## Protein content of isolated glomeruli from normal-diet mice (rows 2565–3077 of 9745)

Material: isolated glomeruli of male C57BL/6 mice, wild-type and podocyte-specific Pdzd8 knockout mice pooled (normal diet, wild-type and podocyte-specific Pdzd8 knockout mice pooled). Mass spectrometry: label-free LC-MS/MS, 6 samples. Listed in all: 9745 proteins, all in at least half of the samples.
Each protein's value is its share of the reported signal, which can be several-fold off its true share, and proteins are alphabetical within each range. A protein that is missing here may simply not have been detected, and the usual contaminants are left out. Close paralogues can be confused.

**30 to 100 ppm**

  Aaas
  Abcc1
  Abcg2
  Ablim1
  Ablim3
  Ace
  Acot13
  Acox2
  Acp6
  Acss2
  Acss3
  Actr10
  Actr1b
  Acy1
  Acy3
  Adam9
  Adprs
  Ago1
  Ahcyl1
  Akap8
  Akt1
  Alg2
  Ampd3
  Ank3
  Ankle2
  Ankrd13a
  Ano10
  Ap3m1
  Ap4e1
  Arap1
  Arglu1
  Arhgap26
  Arhgap45
  Arhgef40
  Arl2
  Arpp19
  Ash2l
  Atg5
  Atl2
  Atp11a
  Atp2b4
  Atp5mk
  Atp6v1d
  Atp6v1g1
  B2m
  Bak1
  Bax
  Bcas3
  Bckdha
  Bles03
  Bnip2
  Bod1l
  Bola1
  Borcs5
  Brcc3
  C9
  Cadm4
  Casp3
  Casp6
  Cav2
  Cblb
  Cbx3
  Cbx5
  Cdc40
  Cdc42bpg
  Cdk5rap3
  Cdk9
  Cep112
  Ces2c
  Champ1
  Chkb
  Chmp4b
  Cic
  Cisd2
  Clpp
  Clu
  Cog1
  Cog3
  Commd10
  Cops6
  Cox5a
  Cpne2
  Cpsf2
  Creb1
  Crnkl1
  Cspg4
  Cstf3
  Ctdp1
  Ctdsp1
  Ctnnbl1
  Ctps2
  Cutc
  Cwc15
  Daam1
  Dcaf8
  Ddx3y
  Ddx47
  Dennd10
  Dennd5a
  Derl1
  Derpc
  Dglucy
  Dhx16
  Dhx36
  Dip2a
  Dip2c
  Dis3
  Dlgap4
  Dnajb1
  Dnajc1
  Dnajc7
  Dnajc8
  Dock2
  Dpep1
  Drap1
  Drg1
  Ech1
  Efemp1
  Eif2b3
  Elac2
  Engase
  Enoph1
  Ensa
  Epb41l3
  Eps8l2
  Erh
  Fabp5
  Faf1
  Fahd2a
  Fam114a1
  Fam162a
  Fam3c
  Farp2
  Farsa
  Fbln5
  Fchsd2
  Fcsk
  Fhip2a
  Fmnl1
  Frg1
  Galnt1
  Ganc
  Gbp7
  Gda
  Gemin5
  Gimap1
  Glrx
  Gnao1
  Gne
  Gnpda2
  Gns
  Golga7
  Gopc
  Gpkow
  Gstz1
  Gtf3c5
  Gtpbp1
  Gulp1
  Gusb
  Gys1
  Hacd3
  Hars2
  Heatr1
  Heatr5a
  Hexim1
  Hgsnat
  Hmgcl
  Hmox2
  Hras
  Hs1bp3
  Hspa2
  Iah1
  Ifi35
  Igbp1
  Ildr2
  Inpp5d
  Inpp5k
  Ipo9
  Iqsec1
  Irf3
  Itga9
  Kat7
  Kdm2a
  Khdrbs3
  Kif13a
  Kif2a
  Ksr1
  Lamp1
  Lars2
  Lclat1
  Lifr
  Lman2l
  Lpl
  Lrch3
  Lrrk2
  Lsm14a
  Ltf
  Lxn
  Ly6c1
  M6pr
  Man2b2
  Map2k3
  Map3k4
  Map3k5
  Map4k4
  Map7d1
  Mapre2
  Mast4
  Mdn1
  Memo1
  Mettl7a1
  Mfsd10
  Mgat5
  Micall1
  Micall2
  Mpo
  Mpp2
  Mrto4
  Msh2
  Msi2
  Mtm1
  Mtmr1
  Mtr
  Mycbp2
  Myd88
  Myom2
  Naa35
  Nbeal1
  Ncstn
  Nek7
  Nelfb
  Nelfcd
  Nemf
  Nf2
  Nfkb1
  Ngly1
  Ngp
  Niban1
  Nln
  Nod1
  Nolc1
  Nrip2
  Nrm
  Nsd1
  Nudt12
  Nudt16l1
  Nup54
  Nup88
  Ociad1
  Os9
  Osbpl5
  Otud4
  Otud7b
  Oxr1
  Pabpc4
  Pacsin3
  Pag1
  Palmd
  Parp9
  Pcm1
  Pcna
  Pdcd5
  Pdcl3
  Pde12
  Pde3a
  Pelp1
  Pex19
  Pggt1b
  Pgm3
  Phf2
  Phip
  Pi16
  Pigs
  Pik3ca
  Pikfyve
  Pip4k2b
  Pip5k1c
  Pitpnc1
  Pitpnm1
  Plcb4
  Plekhh2
  Plscr1
  Pm20d1
  Pnn
  Poglut3
  Pold1
  Ppcs
  Ppp3r1
  Ppp4r3a
  Ppp5c
  Ppp6r2
  Prex2
  Prkce
  Prkd2
  Prkra
  Prmt5
  Prodh
  Prorsd1
  Psmd8
  Pter
  Ptgis
  Ptms
  Ptrh2
  Pycr2
  Rabep2
  Rabggta
  Ralb
  Rasgrp2
  Rbbp5
  Rbl2
  Rbm10
  Rbm15
  Rbm22
  Rbm28
  Rbm5
  Rcn1
  Rcn2
  Renbp
  Rheb
  Rin3
  Rmdn1
  Rmdn3
  Rnf20
  Rnf40
  Rnps1
  Ror1
  Rpl10
  Rprd2
  Rps5
  Rps6ka4
  Rptor
  Rsl1d1
  S100a16
  Samd9l
  Sar1b
  Sbf1
  Scel
  Sdf4
  Seh1l
  Sel1l
  Septin10
  Sh3bp1
  Sh3pxd2b
  Shroom4
  Sik3
  Slc25a51
  Smarcb1
  Smc5
  Smpd4
  Snap29
  Snrk
  Snrpf
  Snx17
  Snx3
  Snx8
  Sos2
  Spart
  Spats2l
  Spcs2
  Srbd1
  St3gal6
  Steap3
  Stk10
  Stoml2
  Strn4
  Sts
  Stub1
  Stx12
  Stx5
  Stx6
  Synrg
  Szt2
  Tamalin
  Tap2
  Tasor
  Tbc1d17
  Tbc1d22a
  Tbc1d5
  Tbc1d8b
  Tbcel
  Tbl2
  Tbl3
  Tdrd5
  Tes
  Tex264
  Tf
  Tgfbr2
  Tgfbrap1
  Thoc5
  Thumpd1
  Thyn1
  Tmco1
  Tmed5
  Tmem160
  Tmem201
  Tmem214
  Tmem30a
  Tnfsf10
  Tnpo2
  Tnpo3
  Tor3a
  Tp53bp1
  Tpmt
  Trappc3
  Trim47
  Trim56
  Trio
  Tsc2
  Tst
  Ttc7b
  Tubg1
  Tubgcp2
  Txlna
  Uba5
  Ube2o
  Ube2v1
  Ube2z
  Ube4a
  Ubr5
  Uchl5
  Uqcr10
  Vav3
  Vcpip1
  Vma21
  Vps33a
  Vps41
  Vps4a
  Vps50
  Vti1b
  Wdfy1
  Wdr13
  Wdr26
  Wdr7
  Wrnip1
  Xab2
  Xpc
  Xpo4
  Xrcc5
  Zc3h11a
  Zc3h15
  Zc3h7b
  Zeb2
  Zfp715
  Zmpste24
  Znf207
  Znf326

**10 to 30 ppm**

  Abcb1a
  Acad10
  Amacr
  Ankhd1
  Apip
  Armc10
  Babam2
  Bin1
  Bsg
  Calcrl
  Cc2d1b
  Chchd2
  Dach1
  Dcaf7
  Dennd6a
  Dhrs7b
  Dpf2
  Echdc1
  Eif1ax
  Eif2ak2
  Erg
  Fam114a2
  Fam91a1
  Fbxl20
  Fmo2
  Garre1
  Grap
  Hmox1
  Igf2bp2
  Irf2bp1
  Kmt2a
  Kpna6
  Lmf2
  Magi1
  Mepce
  Mov10
  Mydgf
  Ncbp3
  Ncor1
  Ncor2
  Nexn
  Nme3
  Npc2
  Parp12
  Pon2
  Ppwd1
  Reps1
  Rngtt
  Rpl31
  Setd7
  Slc12a4
  Snap47
  Snx33
  Stau1
  Tdrd7
  Tm9sf1
  Tomm22
  Tspan14
  Ttc28
  Ubqln2
  Usp10
  Vps18
  Washc2
  Wdr36
  Zc3h4
  Znf598
  Zswim8